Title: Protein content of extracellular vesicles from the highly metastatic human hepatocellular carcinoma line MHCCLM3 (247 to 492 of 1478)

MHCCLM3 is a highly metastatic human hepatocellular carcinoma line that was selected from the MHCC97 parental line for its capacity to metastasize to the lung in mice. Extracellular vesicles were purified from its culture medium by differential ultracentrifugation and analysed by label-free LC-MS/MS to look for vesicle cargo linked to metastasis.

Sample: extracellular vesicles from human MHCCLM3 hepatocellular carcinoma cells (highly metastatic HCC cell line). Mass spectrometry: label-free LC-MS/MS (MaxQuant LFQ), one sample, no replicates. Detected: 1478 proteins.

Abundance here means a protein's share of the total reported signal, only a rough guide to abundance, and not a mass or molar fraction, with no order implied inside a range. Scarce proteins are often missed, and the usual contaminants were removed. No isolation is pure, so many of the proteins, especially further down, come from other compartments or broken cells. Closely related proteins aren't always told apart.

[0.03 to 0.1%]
gene name	protein name	known location
AGL	Glycogen debranching enzyme	cytoplasm
ARPC1B	Actin-related protein 2/3 complex subunit 1B	cytoplasm and cytoskeleton
ATP5F1B	ATP synthase F(1) complex subunit beta, mitochondrial	mitochondrion
BLVRA	Biliverdin reductase A	cytoplasm and cytosol
C3	Complement C3	secreted and cell surface
CALM2/CALM1/CALM3	Calmodulin-2	cytoplasm and cytoskeleton
CAV1	Caveolin-1	Golgi and cell membrane
CEMIP	Cell migration-inducing and hyaluronan-binding protein	nucleus and cytoplasm
CNDP2	Cytosolic non-specific dipeptidase	cytoplasm
COPB1	Coatomer subunit beta	cytoplasm and Golgi
COPG1	Coatomer subunit gamma-1	cytoplasm and Golgi
CS	Citrate synthase, mitochondrial	mitochondrion
CTSB	Cathepsin B	lysosome and melanosome
DDB1	DNA damage-binding protein 1	cytoplasm and nucleus
DHX15	ATP-dependent RNA helicase DHX15	nucleus and nucleolus
DIAPH1	Protein diaphanous homolog 1	cell membrane and cell projection
EIF3D	Eukaryotic translation initiation factor 3 subunit D	cytoplasm
EIF3E	Eukaryotic translation initiation factor 3 subunit E	cytoplasm and nucleus
EIF3F	Eukaryotic translation initiation factor 3 subunit F	cytoplasm
EIF5A/EIF5AL1/EIF5A2	Eukaryotic translation initiation factor 5A-1	cytoplasm and nucleus
EPHX1	Epoxide hydrolase 1	microsome membrane and endoplasmic reticulum
EZR	Ezrin	apical cell membrane and cell projection
FAT1	Protocadherin Fat 1	cell membrane and nucleus
FSCN1	Fascin	cytoplasm and cytosol
GBE1	1,4-alpha-glucan-branching enzyme	
H2AC4/H2AC25/H2AC20	Histone H2A type 1-B/E	nucleus and chromosome
HADH	Hydroxyacyl-coenzyme A dehydrogenase, mitochondrial	mitochondrion
HDAC1	Histone deacetylase 1	nucleus
HNRNPA1/HNRNPA1L3	Heterogeneous nuclear ribonucleoprotein A1	nucleus and cytoplasm
HNRNPU	Heterogeneous nuclear ribonucleoprotein U	nucleus and chromosome
ILF3	Interleukin enhancer-binding factor 3	nucleus and nucleolus
IQGAP1	Ras GTPase-activating-like protein IQGAP1	cell membrane and nucleus
ITGB1	Integrin beta-1	cell membrane and cell projection
KRT18	Keratin, type I cytoskeletal 18	nucleus and cytoplasm
MTHFD1	C-1-tetrahydrofolate synthase, cytoplasmic	cytoplasm
NAA15	N-alpha-acetyltransferase 15, NatA auxiliary subunit	cytoplasm and nucleus
NAE1	NEDD8-activating enzyme E1 regulatory subunit	cell membrane
NANS	N-acetylneuraminate-9-phosphate synthase	
NPM1	Nucleophosmin	nucleus and nucleolus
NT5C	5'(3')-deoxyribonucleotidase, cytosolic type	cytoplasm
PCYT2	Ethanolamine-phosphate cytidylyltransferase	
PLOD1	Procollagen-lysine,2-oxoglutarate 5-dioxygenase 1	rough endoplasmic reticulum membrane
PPP2R2A	Serine/threonine-protein phosphatase 2A 55 kDa regulatory subunit B alpha isoform	
PRDX2	Peroxiredoxin-2	cytoplasm
PRMT5	Protein arginine N-methyltransferase 5	cytoplasm and nucleus
PSMC2	26S proteasome regulatory subunit 7	cytoplasm
PSMC3	26S proteasome regulatory subunit 6A	cytoplasm and nucleus
PSMC5	26S proteasome regulatory subunit 8	cytoplasm and nucleus
PSMD1	26S proteasome non-ATPase regulatory subunit 1	
PSMD11	26S proteasome non-ATPase regulatory subunit 11	nucleus and cytoplasm
PSMD3	26S proteasome non-ATPase regulatory subunit 3	
PSME2	Proteasome activator complex subunit 2	
PTGES3	Prostaglandin E synthase 3	cytoplasm
QARS1	Glutamine--tRNA ligase	cytoplasm and cytosol
RAB14	Ras-related protein Rab-14	recycling endosome and early endosome membrane
RAB2A	Ras-related protein Rab-2A	endoplasmic reticulum and melanosome
RPLP2	Large ribosomal subunit protein P2	
RPS12	Small ribosomal subunit protein eS12	cytoplasm and nucleus
RPS4X	Small ribosomal subunit protein eS4, X isoform	cytoplasm and nucleus
SEC13	Protein SEC13 homolog	cytoplasmic vesicle and copii-coated vesicle membrane
SEC31A	Protein transport protein Sec31A	cytoplasm and cytoplasmic vesicle
SERPINE2		
SNRPD1	Small nuclear ribonucleoprotein Sm D1	cytoplasm and cytosol
SPON2	Spondin-2	secreted and extracellular space
TAGLN2	Transgelin-2	
TALDO1	Transaldolase	nucleus and cytoplasm
TUBA1C	Tubulin alpha-1C chain	cytoplasm and cytoskeleton
TUBA4A	Tubulin alpha-4A chain	cytoplasm and cytoskeleton
USP15	Ubiquitin carboxyl-terminal hydrolase 15	cytoplasm and nucleus
XPOT	Exportin-T	nucleus and cytoplasm
XRN2	5'-3' exoribonuclease 2	nucleus and nucleolus

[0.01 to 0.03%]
gene name	name	known location
ABCE1	ATP-binding cassette sub-family E member 1	cytoplasm and mitochondrion
ACAT2	Acetyl-CoA acetyltransferase, cytosolic	cytoplasm and cytosol
ACOT13	Acyl-coenzyme A thioesterase 13	cytoplasm and cytosol
ACOT7	Cytosolic acyl coenzyme A thioester hydrolase	cytoplasm and cytosol
ACTN4	Alpha-actinin-4	nucleus and cytoplasm
ADAM10	Disintegrin and metalloproteinase domain-containing protein 10	cell membrane and Golgi
ADSS2	Adenylosuccinate synthetase isozyme 2	cytoplasm and mitochondrion
AGR2	Anterior gradient protein 2 homolog	secreted and endoplasmic reticulum
AGRN	Agrin	
AHCYL1/AHCYL2	S-adenosylhomocysteine hydrolase-like protein 1	endoplasmic reticulum and cytoplasm
AKR1C2	Aldo-keto reductase family 1 member C2	cytoplasm and cytosol
AKR7A2	Aflatoxin B1 aldehyde reductase member 2	mitochondrion and Golgi
ALDH2	Aldehyde dehydrogenase, mitochondrial	mitochondrion
ANXA1	Annexin A1	nucleus and cytoplasm
ANXA4	Annexin A4	zymogen granule membrane
ANXA5	Annexin A5	
AP2A1	AP-2 complex subunit alpha-1	cell membrane and membrane
AP2B1	AP-2 complex subunit beta	cell membrane and membrane
APOE	Apolipoprotein E	secreted and extracellular space
APRT	Adenine phosphoribosyltransferase	cytoplasm
ARHGDIA	Rho GDP-dissociation inhibitor 1	cytoplasm
ARPC3	Actin-related protein 2/3 complex subunit 3	cytoplasm and cytoskeleton
ATP6V1A	V-type proton ATPase catalytic subunit A	cytoplasm and cytosol
B4DE59	cDNA FLJ60424, highly similar to Junction plakoglobin	
BLMH	Bleomycin hydrolase	cytoplasm and cytoplasmic granule
CAV2	Caveolin-2	nucleus and cytoplasm
CHORDC1	Cysteine and histidine-rich domain-containing protein 1	
CLIC4	Chloride intracellular channel protein 4	cytoplasm and cytoskeleton
CLTA	Clathrin light chain A	cytoplasmic vesicle membrane and membrane
CMBL	Carboxymethylenebutenolidase homolog	cytoplasm and cytosol
COL6A1	Collagen alpha-1(VI) chain	secreted and extracellular space
COLGALT1	Procollagen galactosyltransferase 1	endoplasmic reticulum
COPS4	COP9 signalosome complex subunit 4	cytoplasm and nucleus
CPNE1	Copine-1	nucleus and cytoplasm
CUL4B	Cullin-4B	cytoplasm and nucleus
DCPS	m7GpppX diphosphatase	cytoplasm and nucleus
DCTN1	Dynactin subunit 1	cytoplasm and cytoskeleton
DKFZp686J1372	Tyrosine-protein kinase receptor	
DNAJA1	DnaJ homolog subfamily A member 1	membrane and cytoplasm
DNAJA2	DnaJ homolog subfamily A member 2	membrane
DNM2	Dynamin-2	cytoplasm and cytoskeleton
DNPEP	Aspartyl aminopeptidase	cytoplasm
DPP9	Dipeptidyl peptidase 9	cytoplasm and cytosol
DSTN	Destrin	
DYNC1LI1	Cytoplasmic dynein 1 light intermediate chain 1	cytoplasm and chromosome
DYNLL1/DYNLL2	Dynein light chain 1, cytoplasmic	cytoplasm and cytoskeleton
ECPAS	Proteasome adapter and scaffold protein ECM29	endoplasmic reticulum and endosome
EFTUD2	116 kDa U5 small nuclear ribonucleoprotein component	nucleus
EIF2B1	Translation initiation factor eIF2B subunit alpha	cytoplasm and cytosol
EIF3H	Eukaryotic translation initiation factor 3 subunit H	cytoplasm
EIF3K	Eukaryotic translation initiation factor 3 subunit K	nucleus and cytoplasm
EIF3M	Eukaryotic translation initiation factor 3 subunit M	cytoplasm
EIF4A2	Eukaryotic initiation factor 4A-II	
EIF4A3	Eukaryotic initiation factor 4A-III	nucleus and cytoplasm
ELOC	Elongin-C	nucleus
F10	Coagulation factor X	secreted
F9	Coagulation factor IX	secreted
FARSA	Phenylalanine--tRNA ligase alpha subunit	cytoplasm
FERMT3	Fermitin family homolog 3	cell projection and podosome
FH	Fumarate hydratase, mitochondrial	mitochondrion and cytoplasm
GALK2	N-acetylgalactosamine kinase	
GALM	Galactose mutarotase	cytoplasm
GCLC	Glutamate--cysteine ligase catalytic subunit	
GCLM	Glutamate--cysteine ligase regulatory subunit	
GCN1	Stalled ribosome sensor GCN1	cytoplasm
GDI2	Rab GDP dissociation inhibitor beta	cytoplasm and membrane
GLUD1/GLUD2	Glutamate dehydrogenase 1, mitochondrial	mitochondrion and endoplasmic reticulum
GMPPB	Mannose-1-phosphate guanylyltransferase catalytic subunit beta	cytoplasm
GRWD1	Glutamate-rich WD repeat-containing protein 1	nucleus and nucleolus
GSPT1	Eukaryotic peptide chain release factor GTP-binding subunit ERF3A	
H3C15	Histone H3.2	nucleus and chromosome
HDAC2	Histone deacetylase 2	nucleus and cytoplasm
HK1	Hexokinase-1	mitochondrion and cytoplasm
HNRNPR	Heterogeneous nuclear ribonucleoprotein R	nucleus and microsome
HNRNPUL1	Heterogeneous nuclear ribonucleoprotein U-like protein 1	nucleus
HYOU1	Hypoxia up-regulated protein 1	endoplasmic reticulum
IDE	Insulin-degrading enzyme	cytoplasm and cytosol
ILF2	Interleukin enhancer-binding factor 2	nucleus and nucleolus
ITPA	Inosine triphosphate pyrophosphatase	cytoplasm
KHDRBS1	KH domain-containing, RNA-binding, signal transduction-associated protein 1	nucleus and cytoplasm
KIF5B	Kinesin-1 heavy chain	cytoplasm and cytoskeleton
LARS1	Leucine--tRNA ligase, cytoplasmic	cytoplasm
LMNA	Prelamin-A/C	nucleus and nucleoplasm
MAT2A	S-adenosylmethionine synthase isoform type-2	
MAT2B	Methionine adenosyltransferase 2 subunit beta	
MFGE8	Lactadherin	membrane and secreted
MSN	Moesin	cell membrane and cytoplasm
MYG1	MYG1 exonuclease	nucleus and nucleoplasm
NAP1L1	Nucleosome assembly protein 1-like 1	nucleus and melanosome
NAPA	Alpha-soluble NSF attachment protein	cell membrane
NLN	Neurolysin, mitochondrial	mitochondrion and cytoplasm
NME2/NME2P1	Nucleoside diphosphate kinase B	cytoplasm and cell projection
NPEPPS	Puromycin-sensitive aminopeptidase	cytoplasm and cytosol
NQO2	Ribosyldihydronicotinamide dehydrogenase [quinone]	cytoplasm
NUDCD1	NudC domain-containing protein 1	cytoplasm and nucleus
OGN	Mimecan	secreted and extracellular space
OTUB1	Ubiquitin thioesterase OTUB1	cytoplasm
PABPC1	Polyadenylate-binding protein 1	cytoplasm and stress granule
PCBP1	Poly(rC)-binding protein 1	nucleus and cytoplasm
PCNA	Proliferating cell nuclear antigen	nucleus
PCSK9	Proprotein convertase subtilisin/kexin type 9	cytoplasm and secreted
PGLS	6-phosphogluconolactonase	cytoplasm
PHGDH	D-3-phosphoglycerate dehydrogenase	
PLOD2	Procollagen-lysine,2-oxoglutarate 5-dioxygenase 2	rough endoplasmic reticulum membrane
PMM2	Phosphomannomutase 2	cytoplasm
POFUT1	GDP-fucose protein O-fucosyltransferase 1	endoplasmic reticulum
PPA1	Inorganic pyrophosphatase	cytoplasm
PPAT	Amidophosphoribosyltransferase	
PPP1CA	Serine/threonine-protein phosphatase PP1-alpha catalytic subunit	cytoplasm and nucleus
PRKDC	DNA-dependent protein kinase catalytic subunit	nucleus and nucleolus
PRPS1	Ribose-phosphate pyrophosphokinase 1	
PSAP	Prosaposin	lysosome and secreted
PSMC1	26S proteasome regulatory subunit 4	cytoplasm and nucleus
PSMC4	26S proteasome regulatory subunit 6B	cytoplasm and nucleus
PSMC6	26S proteasome regulatory subunit 10B	cytoplasm and nucleus
PSMD12	26S proteasome non-ATPase regulatory subunit 12	
PSMD6	26S proteasome non-ATPase regulatory subunit 6	
PSMD7	26S proteasome non-ATPase regulatory subunit 7	
PSME3	Proteasome activator complex subunit 3	nucleus and cytoplasm
PTER	N-acetyltaurine hydrolase	cytoplasm and cytosol
QTRT1	Queuine tRNA-ribosyltransferase catalytic subunit 1	cytoplasm and mitochondrion
RAB11B/RAB11A	Ras-related protein Rab-11B	recycling endosome membrane and cytoplasmic vesicle
RAB5C	Ras-related protein Rab-5C	cell membrane and early endosome membrane
RAB6A/RAB6B	Ras-related protein Rab-6A	Golgi and cytoplasmic vesicle
RBBP7	Histone-binding protein RBBP7	nucleus
RCC1	Regulator of chromosome condensation	nucleus and chromosome
RNH1	Ribonuclease inhibitor	cytoplasm and nucleus
RP2	Protein XRP2	cell membrane and cell projection
RPA2	Replication protein A 32 kDa subunit	nucleus and pml body
RPL5	Large ribosomal subunit protein uL18	cytoplasm and nucleus
RPS11	Small ribosomal subunit protein uS17	cytoplasm and nucleus
RPS15A	Small ribosomal subunit protein uS8	cytoplasm and nucleus
RPS16	Small ribosomal subunit protein uS9	cytoplasm and nucleus
RPS2	Small ribosomal subunit protein uS5	cytoplasm and nucleus
RPS20	Small ribosomal subunit protein uS10	cytoplasm
RPS3A	Small ribosomal subunit protein eS1	cytoplasm and nucleus
RPS5	Small ribosomal subunit protein uS7	cytoplasm and nucleus
RRM1	Ribonucleoside-diphosphate reductase large subunit	cytoplasm
RRP9	U3 small nucleolar RNA-interacting protein 2	nucleus and nucleolus
RSU1	Ras suppressor protein 1	
S100P	Protein S100-P	nucleus and cytoplasm
SEC23A	Protein transport protein Sec23A	cytoplasmic vesicle and copii-coated vesicle membrane
SF3A1	Splicing factor 3A subunit 1	nucleus
SFPQ	Splicing factor, proline- and glutamine-rich	nucleus and cytoplasm
SHMT1	Serine hydroxymethyltransferase, cytosolic	cytoplasm
SHMT2	Serine hydroxymethyltransferase, mitochondrial	mitochondrion and cytoplasm
SNRNP40	U5 small nuclear ribonucleoprotein 40 kDa protein	nucleus
SNRPD2	Small nuclear ribonucleoprotein Sm D2	cytoplasm and cytosol
SNRPD3	Small nuclear ribonucleoprotein Sm D3	cytoplasm and cytosol
SNRPE	Small nuclear ribonucleoprotein E	cytoplasm and cytosol
SPAG9	C-Jun-amino-terminal kinase-interacting protein 4	cytoplasm and perinuclear region
SPR	Sepiapterin reductase	cytoplasm
SPTBN1	Spectrin beta chain, non-erythrocytic 1	cytoplasm and cytoskeleton
SRC	Proto-oncogene tyrosine-protein kinase Src	cell membrane and mitochondrion
SSB	Lupus La protein	nucleus
SUB1	Activated RNA polymerase II transcriptional coactivator p15	nucleus
SYNCRIP	Heterogeneous nuclear ribonucleoprotein Q	cytoplasm and microsome
TGFBI	Transforming growth factor-beta-induced protein ig-h3	secreted and extracellular space
TNPO1	Transportin-1	cytoplasm and nucleus
TPP2	Tripeptidyl-peptidase 2	cytoplasm and nucleus
TTLL12	Tubulin--tyrosine ligase-like protein 12	cytoplasm and midbody
TUBB2B	Tubulin beta-2B chain	cytoplasm and cytoskeleton
TXN	Thioredoxin	nucleus and cytoplasm
TXNDC5	Thioredoxin domain-containing protein 5	endoplasmic reticulum
TXNL1	Thioredoxin-like protein 1	cytoplasm and nucleus
UBA2	SUMO-activating enzyme subunit 2	cytoplasm and nucleus
UGGT1	UDP-glucose:glycoprotein glucosyltransferase 1	endoplasmic reticulum
USO1	General vesicular transport factor p115	cytoplasm and cytosol
USP9X	Ubiquitin carboxyl-terminal hydrolase 9X	cytoplasm and cytosol
VCAN	Versican core protein	secreted and extracellular space
VPS26A	Vacuolar protein sorting-associated protein 26A	cytoplasm and endosome membrane
VPS29	Vacuolar protein sorting-associated protein 29	cytoplasm and membrane
WDR12	Ribosome biogenesis protein WDR12	nucleus and nucleolus
WDR82	WD repeat-containing protein 82	nucleus and chromosome
YARS1	Tyrosine--tRNA ligase, cytoplasmic	cytoplasm and nucleus